== Metabolites detected in stomach contents of untreated C57BL/6 mice (negative-mode LC-MS) ==

Stomach contents were collected from C57BL/6 mice given vehicle-only drinking water for 24 hours, as controls for amoxicillin treatment. Metabolites were detected by untargeted reversed-phase LC-MS/MS in negative ion mode, which favours acids, sulfates, fatty acids and bile acids.

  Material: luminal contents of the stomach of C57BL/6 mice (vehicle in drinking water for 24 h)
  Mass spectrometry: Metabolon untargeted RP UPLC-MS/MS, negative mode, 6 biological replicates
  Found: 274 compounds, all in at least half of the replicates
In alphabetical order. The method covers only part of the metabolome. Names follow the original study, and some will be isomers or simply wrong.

  1,2,3-Benzenetriol sulfate
  1,5-Anhydroglucitol
  1-Methyl-beta-carboline-3-carboxylic acid
  1-Pentanol sulfate
  10-Hydroxystearic acid
  12,13-DiHOME
  13-HODE or 9-HODE
  16-Hydroxypalmitic acid
  2',3'-Cyclic AMP
  2',3'-Cyclic GMP
  2',3'-Cyclic UMP
  2'-Deoxyuridine
  2'-O-Methyluridine
  2,4,6-Trihydroxybenzoic acid
  2-Hydroxy-3-methylvaleric acid
  2-Hydroxydecanoic acid
  2-Hydroxyisocaproic acid
  2-Hydroxymyristic acid
  2-Hydroxyoctanoic acid
  2-Hydroxyoleic acid
  2-Hydroxypalmitic acid
  2-Hydroxysebacic acid
  2-Hydroxystearic acid
  2-Methylcitric acid or Homocitric acid
  2-Oxindole-3-acetic acid
  2-Oxoadipic acid
  3'-AMP
  3'-GMP
  3-(3-Hydroxyphenyl)propionic acid
  3-(3-Hydroxyphenyl)propionic acid sulfate
  3-(4-Hydroxyphenyl)lactic acid
  3-(4-Hydroxyphenyl)propionic acid
  3-Acetylphenol sulfate
  3-Deoxy-D-manno-octulosonic acid
  3-Hydroxyarachidic acid (tentative)
  3-Hydroxybehenic acid (tentative)
  3-Hydroxyhexadecanoic acid
  3-Hydroxyoleic acid (tentative)
  3-Hydroxypropylmercapturic acid
  3-Hydroxypyridine sulfate
  3-Hydroxysebacic acid
  3-Hydroxystearic acid
  3-Hydroxytetradecanoic acid
  3-Indoleglyoxylic acid
  3-Phosphoglyceric acid
  4-Acetylcatechol sulfate
  4-Hydroxybenzaldehyde
  4-Hydroxyhippuric acid
  4-Hydroxyphenylacetic acid
  4-Hydroxyphenylacetic acid sulfate
  4-Hydroxyphenylpyruvic acid
  4-Pyridoxic acid
  5,6-Dihydrouridine
  5-HEPE
  5-Hydroxypicolinic acid
  5-Methyluridine
  6-Oxolithocholic acid
  6beta-Hydroxylithocholic acid
  7-Ketodeoxycholic acid
  8-Hydroxyoctanoic acid
  9,10-DiHOME
  Aconitic acid
  ADP-ribose
  Ala-Ile-Ala
  Apigenin
  Apigenin 7-O-(6-malonylglucoside)
  Azelaic acid
  Benzoic acid
  beta-Muricholic acid
  Biochanin A
  Biopterin
  Catechol sulfate
  Chenodeoxycholic acid sulfate
  Cholic acid
  Cholic acid sulfate
  Chrysoeriol
  Citric acid
  Coumestrol
  Cyclic ADP-ribose
  Cyclo(Pro-Arg) (tentative)
  Cytidine 2',3'-cyclic phosphate
  Daidzein
  Daidzin
  Deoxycholic acid
  Deoxycholic acid 3-sulfate
  DGMG 16:0 (tentative)
  DGMG 18:2 (tentative)
  Dihydroferulic acid
  Dihydrokaempferol
  DIMBOA
  Diosmetin
  Docosanedioic acid
  Dodecanedioic acid
  dTDP-rhamnose
  Eicosanedioic acid
  Enterodiol
  Enterolactone
  Equol
  Ethyl alpha-glucopyranoside
  Ethyl beta-glucopyranoside
  FA 10:0
  FA 12:0
  FA 12:1;DC (tentative)
  FA 14:1
  FA 14:2 (tentative)
  FA 15:0
  FA 16:1;DC (tentative)
  FA 16:2
  FA 16:3
  FA 18:3
  FA 20:1
  FA 22:2
  FA 6:0
  FA 7:0
  FA 8:0
  FAD
  Ferulic acid
  FMN
  Formononetin
  gamma-Glutamyltyrosine
  Genistein
  Gentisic acid
  Glycerol
  Heptadecanedioic acid
  Hexadecanedioic acid
  Hexanoylglycine
  Hippuric acid
  Hydroxyundecanedioic acid (tentative)
  Hyocholic acid
  Hyodeoxycholic acid
  Indole-3-carboxaldehyde
  Indole-3-carboxylic acid
  Indoleacetic acid
  Indoleacetylglycine
  Indolelactic acid
  Indoxyl sulfate
  Isobutyrylglycine
  Isohyodeoxycholic acid
  Isoleucylglycine
  Isovalerylglycine
  Isoxanthohumol
  Kynurenic acid
  Lactobacillic acid
  Leu-Val-Val
  Linoleic acid
  Lithocholic acid
  LPA 16:0
  LPA 18:0
  LPA 18:2 (tentative)
  LPC 20:5 (tentative)
  LPC 22:6 (tentative)
  LPE 14:0
  LPE 18:1
  LPE 18:2 (tentative)
  LPE 18:3 (tentative)
  LPE 20:3 (tentative)
  LPG 16:0 (tentative)
  LPG 18:0
  LPG 18:1 (tentative)
  LPG 18:2 (tentative)
  LPG 18:3 (tentative)
  LPI 14:0 (tentative)
  LPI 16:0
  LPI 18:0 (tentative)
  LPI 18:1
  LPI 18:2 (tentative)
  LPI 18:3 (tentative)
  LPI 20:4 (tentative)
  LPS 16:0 (tentative)
  LPS 18:1
  LPS 18:2 (tentative)
  Malic acid
  MG 14:0
  MG 15:0
  MG 16:0
  MG 16:0;O (tentative)
  MG 16:1 (tentative)
  MG 17:0
  MG 17:1 (tentative)
  MG 18:1
  MG 18:2
  MG 18:3
  MG 20:5 (tentative)
  MG 22:6
  MG 22:6 (tentative)
  MGMG 16:0 (tentative)
  MGMG 18:2 (tentative)
  Myristic acid
  N-Acetyl-3-methylhistidine (tentative)
  N-Acetyl-beta-glucosaminylamine
  N-Acetylaspartic acid
  N-Acetylisoleucine
  N-Acetylleucine
  N-Acetylmethionine
  N-Acetylphenylalanine
  N-Acetylpyrraline
  N-Acetyltaurine
  N-Acetyltryptophan
  N-Acetyltyrosine
  N-Acetylvaline
  N-Butyrylisoleucine
  N-Butyrylleucine
  N-Butyrylphenylalanine
  N-delta-Acetylornithine
  N-Formylmethionine
  N-Formylphenylalanine
  N-Lactoyl isoleucine
  N-Lactoyl leucine
  N-Lactoyl tyrosine
  N-Lactoylhistidine
  N-Lactoylphenylalanine
  N-Lactoylvaline
  N-Linoleoylglycine
  N-Myristoyltaurine (tentative)
  N-Oleoylalanine
  N-Oleoylserine
  N-Oleoyltaurine
  N-Palmitoleoyltaurine (tentative)
  N-Palmitoylglycine
  N-Palmitoyltaurine
  N-Stearoyltaurine
  N-Succinyl-phenylalanine
  N-Succinylleucine
  N2,N6-Diacetyllysine
  N2-Acetyllysine
  N6-Acetyllysine
  Naringenin
  Naringenin 7-O-glucoside
  Octadecanedioic acid
  Octadecenedioic acid
  Oleic acid or Vaccenic acid
  Oleoyl ethanolamide
  Oxalic acid
  Palmitic acid
  Palmitoleic acid
  Pentadecanoic acid
  Phenol glucuronide
  Phenol sulfate
  Phenylacetic acid
  Phenylacetylglycine
  Phenylacetyltaurine
  Phenyllactic acid
  Pinitol
  Pseudouridine
  Pyroglutamic acid
  Salicyluric acid
  Sebacic acid
  Sinapic acid
  Soyasaponin I
  Soyasaponin II
  Soyasaponin III
  Stearic acid
  Stearidonic acid
  Sulfate (tentative)
  Syringic acid
  Taurochenodeoxycholic acid sulfate
  Taurocholenate sulfate (tentative)
  Taurolithocholic acid 3-sulfate
  Tauroursodeoxycholic acid sulfate
  Tetradecanedioic acid
  Thymine
  Tyrosol
  Tyrosylglycine
  Undecanedioic acid
  Undecanoic acid
  Uridine
  Ursocholic acid
  Val-Val-Ala
  Valerylglycine
  Valylglycine
  Vanillactic acid
  Vanillic acid
  Vanillin
  Xanthosine

Many soy-derived compounds are detected, including daidzein, genistein, formononetin, biochanin A and soyasaponins, reflecting the chow. Bile acids such as cholic and deoxycholic acid, and microbial products such as equol, are also present. Mice practise coprophagy, which can bring intestinal and microbial metabolites into the stomach.